tgm3l.1 (Transglutaminase 3-like, gene 1), Xenopus tropicalis

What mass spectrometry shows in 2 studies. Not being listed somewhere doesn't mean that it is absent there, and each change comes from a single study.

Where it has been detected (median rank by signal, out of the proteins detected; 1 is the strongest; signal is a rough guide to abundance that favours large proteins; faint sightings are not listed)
- back skin	rank 110 of 2100 (1 study)
- toe tip	rank 830 of 2300 (1 study)
- toe tip with claw	rank 800 of 2100 (1 study)

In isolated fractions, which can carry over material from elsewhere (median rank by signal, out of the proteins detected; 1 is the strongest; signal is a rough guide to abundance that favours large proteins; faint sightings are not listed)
- skin, stratum corneum	rank 72 of 1200 (1 study)

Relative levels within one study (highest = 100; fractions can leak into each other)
- back skin 100, toe tip with claw 7, toe tip 6

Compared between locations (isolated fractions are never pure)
- Xenopus tropicalis | clawless outer toe tips vs back skin | 15x lower (n=3)
- Xenopus tropicalis | clawed inner toe tips vs back skin | 16x lower (n=3)